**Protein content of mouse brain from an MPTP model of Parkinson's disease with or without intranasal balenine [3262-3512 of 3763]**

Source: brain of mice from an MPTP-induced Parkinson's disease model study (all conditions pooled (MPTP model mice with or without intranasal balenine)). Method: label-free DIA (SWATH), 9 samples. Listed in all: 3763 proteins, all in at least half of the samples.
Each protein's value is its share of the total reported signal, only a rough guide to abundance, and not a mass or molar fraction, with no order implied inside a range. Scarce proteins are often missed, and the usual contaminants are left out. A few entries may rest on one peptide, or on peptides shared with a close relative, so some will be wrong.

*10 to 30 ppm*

| symbol | name |
| --- | --- |
| Abcf2 | ATP-binding cassette sub-family F member 2 |
| Abhd12 | Lysophosphatidylserine lipase ABHD12 |
| Abhd4 | (Lyso)-N-acylphosphatidylethanolamine lipase |
| Acin1 | Apoptotic chromatin condensation inducer in the nucleus |
| Acsl1 | Long-chain-fatty-acid--CoA ligase 1 |
| Acsl3 | Fatty acid CoA ligase Acsl3 |
| Actr10 | Actin-related protein 10 |
| Adck1 | AarF domain-containing protein kinase 1 |
| Adgrg1 | Adhesion G-protein coupled receptor G1 |
| Adgrl2 | Adhesion G protein-coupled receptor L2 |
| Aftph | Aftiphilin |
| Akap8 | A-kinase anchor protein 8 |
| Ankrd40 | Ankyrin repeat domain-containing protein 40 |
| Anxa4 | Annexin A4 |
| Ap1s2 | AP-1 complex subunit sigma-2 |
| Arf4 | ADP-ribosylation factor 4 |
| Arhgap25 | Rho GTPase-activating protein 25 |
| Arhgap5 | Rho GTPase-activating protein 5 |
| Armcx2 | Armadillo repeat-containing X-linked protein 2 |
| Atad1 | Outer mitochondrial transmembrane helix translocase |
| Ate1 | Arginyl-tRNA--protein transferase 1 |
| Atg2b | Autophagy-related protein 2 homolog B |
| Atg7 | Ubiquitin-like modifier-activating enzyme ATG7 |
| Atl2 | Atlastin-2 |
| Atxn1 | Ataxin-1 |
| Babam2 | BRISC and BRCA1-A complex member 2 |
| Bag2 | BAG family molecular chaperone regulator 2 |
| Bag3 | BAG family molecular chaperone regulator 3 |
| Bclaf1 | Bcl-2-associated transcription factor 1 |
| Ca14 | Carbonic anhydrase 14 |
| Cacng3 | Voltage-dependent calcium channel gamma-3 subunit |
| Camk1 | Calcium/calmodulin-dependent protein kinase type 1 |
| Carm1 | Histone-arginine methyltransferase CARM1 |
| Casp3 | Caspase-3 |
| Cbx5 | Chromobox protein homolog 5 |
| Ccdc47 | PAT complex subunit CCDC47 |
| Ccdc85b | Coiled-coil domain-containing protein 85B |
| Ccdc93 | Coiled-coil domain-containing protein 93 |
| Cdh10 | Cadherin-10 |
| Cebpzos | Protein CEBPZOS |
| Chchd1 | Small ribosomal subunit protein mS37 |
| Chkb | Choline/ethanolamine kinase |
| Clic1 | Chloride intracellular channel protein 1 |
| Cnot1 | CCR4-NOT transcription complex subunit 1 |
| Cnot2 | CCR4-NOT transcription complex subunit 2 |
| Coro2b | Coronin-2B |
| Cpne2 | Copine-2 |
| Cpsf6 | Cleavage and polyadenylation specificity factor subunit 6 |
| Crh | Corticoliberin |
| Crybb1 | Beta-crystallin B1 |
| Csdc2 | Cold shock domain-containing protein C2 |
| Cstf1 | Cleavage stimulation factor subunit 1 |
| Cstf2t | Cleavage stimulation factor subunit 2 tau variant |
| Ctps2 | CTP synthase 2 |
| Cxxc5 | CXXC-type zinc finger protein 5 |
| Cyp46a1 | Cholesterol 24-hydroxylase |
| Ddrgk1 | DDRGK domain-containing protein 1 |
| Deptor | DEP domain-containing mTOR-interacting protein |
| Dgkg | Diacylglycerol kinase gamma |
| Dglucy | D-glutamate cyclase, mitochondrial |
| Dlgap1 | Disks large-associated protein 1 |
| Dnajc11 | DnaJ homolog subfamily C member 11 |
| Dnajc2 | DnaJ homolog subfamily C member 2 |
| Dock10 | Dedicator of cytokinesis protein 10 |
| Dohh | Deoxyhypusine hydroxylase |
| Dph2 | 2-(3-amino-3-carboxypropyl)histidine synthase subunit 2 |
| Dph7 | Diphthine methyltransferase |
| Dpp9 | Dipeptidyl peptidase 9 |
| Dus3l | tRNA-dihydrouridine(47) synthase [NAD(P)(+)]-like |
| Ecsit | Evolutionarily conserved signaling intermediate in Toll pathway, mitochondrial |
| Eif3e | Eukaryotic translation initiation factor 3 subunit E |
| Elp1 | Elongator complex protein 1 |
| Elp2 | Elongator complex protein 2 |
| Eml4 | Echinoderm microtubule-associated protein-like 4 |
| Eps15 | Epidermal growth factor receptor substrate 15 |
| Erbin | Erbin |
| Erlec1 | Endoplasmic reticulum lectin 1 |
| Esyt1 | Extended synaptotagmin-1 |
| Etnppl | Ethanolamine-phosphate phospho-lyase |
| Exoc3 | Exocyst complex component 3 |
| Exoc6b | Exocyst complex component 6B |
| FAM120A | Constitutive coactivator of PPAR-gamma-like protein 1 |
| Fen1 | Flap endonuclease 1 |
| Fibp | Acidic fibroblast growth factor intracellular-binding protein |
| Frrs1l | DOMON domain-containing protein FRRS1L |
| Fto | Alpha-ketoglutarate-dependent dioxygenase FTO |
| Fxyd1 | Phospholemman |
| Gabbr2 | Gamma-aminobutyric acid type B receptor subunit 2 |
| Gadd45gip1 | Large ribosomal subunit protein mL64 |
| Gak | Cyclin-G-associated kinase |
| Gale | UDP-glucose 4-epimerase |
| Galnt14/Galnt16 | Polypeptide N-acetylgalactosaminyltransferase 14 |
| Gbe1 | 1,4-alpha-glucan-branching enzyme |
| Gng13 | Guanine nucleotide-binding protein G(I)/G(S)/G(O) subunit gamma-13 |
| Golga2 | Golgin subfamily A member 2 |
| Gorasp1 | Golgi reassembly-stacking protein 1 |
| Gstm2 | Glutathione S-transferase Mu 2 |
| Gusb | Beta-glucuronidase |
| H2ac21/H2ax | Histone H2A type 2-B |
| H2az2/H2az1 | Histone H2A.V |
| H4c1 | Histone H4 |
| Hcls1 | Hematopoietic lineage cell-specific protein |
| Hdhd5 | Haloacid dehalogenase-like hydrolase domain-containing 5 |
| Hectd3 | E3 ubiquitin-protein ligase HECTD3 |
| Hemk2 | Methyltransferase HEMK2 |
| Hexa | Beta-hexosaminidase subunit alpha |
| Hip1 | Huntingtin-interacting protein 1 |
| Homer2 | Homer protein homolog 2 |
| Homer3 | Homer protein homolog 3 |
| Hsdl1 | Inactive hydroxysteroid dehydrogenase-like protein 1 |
| Hspa12b | Heat shock 70 kDa protein 12B |
| Htt | Huntingtin |
| Huwe1 | E3 ubiquitin-protein ligase HUWE1 |
| Ica1l | Islet cell autoantigen 1-like protein |
| Ids | Iduronate 2-sulfatase |
| Ikbkg | NF-kappa-B essential modulator |
| Ilf2 | Interleukin enhancer-binding factor 2 |
| Itgam | Integrin alpha-M |
| Itpr1 | Inositol 1,4,5-trisphosphate-gated calcium channel ITPR1 |
| Jakmip1 | Janus kinase and microtubule-interacting protein 1 |
| Kalrn | Kalirin |
| Kcmf1 | E3 ubiquitin-protein ligase KCMF1 |
| Kcna1 | Potassium voltage-gated channel subfamily A member 1 |
| Klc4 | Kinesin light chain 4 |
| Larp6 | La-related protein 6 |
| Lgi2 | Leucine-rich repeat LGI family member 2 |
| Lrsam1 | E3 ubiquitin-protein ligase LRSAM1 |
| Luzp2 | Leucine zipper protein 2 |
| Mars1 | Methionine--tRNA ligase, cytoplasmic |
| Mavs | Mitochondrial antiviral-signaling protein |
| Mblac1 | Metallo-beta-lactamase domain-containing protein 1 |
| Mcat | Malonyl-CoA-acyl carrier protein transacylase, mitochondrial |
| Micu1 | Calcium uptake protein 1, mitochondrial |
| Micu3 | Calcium uptake protein 3, mitochondrial |
| Miga2 | Mitoguardin 2 |
| Mindy1 | Ubiquitin carboxyl-terminal hydrolase MINDY-1 |
| Mrpl17 | Large ribosomal subunit protein bL17m |
| Mrpl4 | Large ribosomal subunit protein uL4m |
| Mrpl45 | Large ribosomal subunit protein mL45 |
| Mrpl9 | Large ribosomal subunit protein bL9m |
| Mrps15 | Small ribosomal subunit protein uS15m |
| Mrps5 | Small ribosomal subunit protein uS5m |
| Mtif2 | Translation initiation factor IF-2, mitochondrial |
| Mtmr2 | Phosphatidylinositol-3,5-bisphosphate 3-phosphatase MTMR2 |
| Mtmr3 | Phosphatidylinositol-3,5-bisphosphate 3-phosphatase MTMR3 |
| Mvp | Major vault protein |
| Mxra7 | Matrix-remodeling-associated protein 7 |
| Mylk2/Mylk3/Mylk4 | Myosin light chain kinase 2, skeletal/cardiac muscle |
| Naip6 | Baculoviral IAP repeat-containing protein 1f |
| Napepld | N-acyl-phosphatidylethanolamine-hydrolyzing phospholipase D |
| Npepl1 | Probable aminopeptidase NPEPL1 |
| Nsmf | NMDA receptor synaptonuclear signaling and neuronal migration factor |
| Numb | Protein numb homolog |
| Nup214 | Nuclear pore complex protein Nup214 |
| Nup58 | Nucleoporin p58/p45 |
| Nyap2 | Neuronal tyrosine-phosphorylated phosphoinositide-3-kinase adapter 2 |
| Optn | Optineurin |
| Otud4 | OTU domain-containing protein 4 |
| Pcna | Proliferating cell nuclear antigen |
| Pcyox1l | Prenylcysteine oxidase 1-like |
| Pgs1 | CDP-diacylglycerol--glycerol-3-phosphate 3-phosphatidyltransferase, mitochondrial |
| Pi4k2a | Phosphatidylinositol 4-kinase type 2-alpha |
| Plpp3 | Phospholipid phosphatase 3 |
| Plrg1 | Pleiotropic regulator 1 |
| Pls1 | Plastin-1 |
| Pnoc | Prepronociceptin |
| Pon2 | Serum paraoxonase/arylesterase 2 |
| Ppcdc | Phosphopantothenoylcysteine decarboxylase |
| Ppp1r12b | Protein phosphatase 1 regulatory subunit 12B |
| Ppp1r16a | Protein phosphatase 1 regulatory subunit 16A |
| Ppp2r2c | Serine/threonine-protein phosphatase 2A 55 kDa regulatory subunit B gamma isoform |
| Ppp2r5a | Serine/threonine-protein phosphatase 2A 56 kDa regulatory subunit alpha isoform |
| Ppp4r4 | Serine/threonine-protein phosphatase 4 regulatory subunit 4 |
| Pqbp1 | Polyglutamine-binding protein 1 |
| Praf2 | PRA1 family protein 2 |
| Prelid3a | PRELI domain containing protein 3A |
| Prkcd | Protein kinase C delta type |
| Prodh | Proline dehydrogenase 1, mitochondrial |
| Prr7 | Proline-rich protein 7 |
| Prrc2b | Protein PRRC2B |
| Pter | N-acetyltaurine hydrolase |
| Ptpn9 | Tyrosine-protein phosphatase non-receptor type 9 |
| Ptrh2 | Peptidyl-tRNA hydrolase 2, mitochondrial |
| Rab3gap1 | Rab3 GTPase-activating protein catalytic subunit |
| Rab3gap2 | Rab3 GTPase-activating protein non-catalytic subunit |
| Ralb | Ras-related protein Ral-B |
| Rbm26 | RNA-binding protein 26 |
| Rbm4/Rbm4b | RNA-binding protein 4 |
| Retreg2 | Reticulophagy regulator 2 |
| Rnase4 | Ribonuclease 4 |
| Rnf181 | E3 ubiquitin-protein ligase RNF181 |
| Rnf34 | E3 ubiquitin-protein ligase RNF34 |
| Rnps1 | RNA-binding protein with serine-rich domain 1 |
| Rorb/Rora/Rorc | Nuclear receptor ROR-beta |
| Rpn2 | Dolichyl-diphosphooligosaccharide--protein glycosyltransferase subunit 2 |
| Rps6ka2/Tlk1/Tlk2 | Ribosomal protein S6 kinase alpha-2 |
| S100a16 | Protein S100-A16 |
| Sarm1 | NAD(+) hydrolase SARM1 |
| Scyl1 | N-terminal kinase-like protein |
| Sec63 | Translocation protein SEC63 homolog |
| Selenof | Selenoprotein F |
| Selenow | Selenoprotein W |
| Sema4a | Semaphorin-4A |
| Sf3a1 | Splicing factor 3A subunit 1 |
| Sgsm1 | Small G protein signaling modulator 1 |
| Siae | Sialate O-acetylesterase |
| Sipa1l1 | Signal-induced proliferation-associated 1-like protein 1 |
| Slain2 | SLAIN motif-containing protein 2 |
| Slc16a1 | Monocarboxylate transporter 1 |
| Slc25a25 | Mitochondrial adenyl nucleotide antiporter SLC25A25 |
| Slc30a1 | Proton-coupled zinc antiporter SLC30A1 |
| Smad3/Smad9/Smad2 | Mothers against decapentaplegic homolog 3 |
| Smarca2 | SWI/SNF-related matrix-associated actin-dependent regulator of chromatin subfamily A member 2 |
| Smc3 | Structural maintenance of chromosomes protein 3 |
| Smpd1 | Sphingomyelin phosphodiesterase |
| Smug1 | Single-strand selective monofunctional uracil DNA glycosylase |
| Snw1 | SNW domain-containing protein 1 |
| Spock1 | Testican-1 |
| Spryd7 | SPRY domain-containing protein 7 |
| Srp14 | Signal recognition particle 14 kDa protein |
| Srp68 | Signal recognition particle subunit SRP68 |
| Stau1 | Double-stranded RNA-binding protein Staufen homolog 1 |
| Stx16 | Syntaxin-16 |
| Supt4h1b/Supt4h1a | Transcription elongation factor SPT4-B |
| Surf4 | Surfeit locus protein 4 |
| Svop | Synaptic vesicle 2-related protein |
| Swi5 | DNA repair protein SWI5 homolog |
| Sybu | Syntabulin |
| Tamm41 | Phosphatidate cytidylyltransferase, mitochondrial |
| Timp2 | Metalloproteinase inhibitor 2 |
| Tjp2 | Tight junction protein 2 |
| Tle1/Tle4 | Transducin-like enhancer protein 1 |
| Tmcc1 | Transmembrane and coiled-coil domains protein 1 |
| Tmem126a | Transmembrane protein 126A |
| Tmem256 | Transmembrane protein 256 |
| Tnc | Tenascin |
| Trappc6b | Trafficking protein particle complex subunit 6B |
| Ttc9c | Tetratricopeptide repeat protein 9C |
| U2af1 | Splicing factor U2AF 35 kDa subunit |
| Ube2q2/Ube2q1 | Ubiquitin-conjugating enzyme E2 Q2 |
| Ubxn2b | UBX domain-containing protein 2B |
| Ubxn4 | UBX domain-containing protein 4 |
| Vac14 | Protein VAC14 homolog |
| Vip | VIP peptides |
| Vps50 | Syndetin |
| Vps51 | Vacuolar protein sorting-associated protein 51 homolog |
| Vps52 | Vacuolar protein sorting-associated protein 52 homolog |
| Ydjc | Carbohydrate deacetylase |
| Yjefn3 | YjeF N-terminal domain-containing protein 3 |
| Ythdf1 | YTH domain-containing family protein 1 |
| Znf512 | Zinc finger protein 512 |